N-Acetylgalactosamine 4-sulfate

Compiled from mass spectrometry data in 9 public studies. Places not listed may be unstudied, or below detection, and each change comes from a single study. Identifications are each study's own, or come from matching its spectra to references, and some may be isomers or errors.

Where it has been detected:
jejunum lumen (Homo sapiens); 1 study
intestinal lumen (Homo sapiens); 1 study
urine (Homo sapiens); 1 study
IMR-90 cells (Homo sapiens); 1 study
tumor-infiltrating neutrophils (Mus musculus); 1 study
cecal contents (Mus musculus); 1 study
cecal contents (Mus musculus with Eggerthella lenta); 1 study
large intestine contents (Mus musculus); 1 study
large intestine contents (Mus musculus with Eggerthella lenta); 1 study
small intestine contents (Mus musculus); 1 study
small intestine contents (Mus musculus with Eggerthella lenta); 1 study
spleen (Mus musculus); 1 study
colon (Mus musculus); 1 study
urine (Rattus norvegicus); 1 study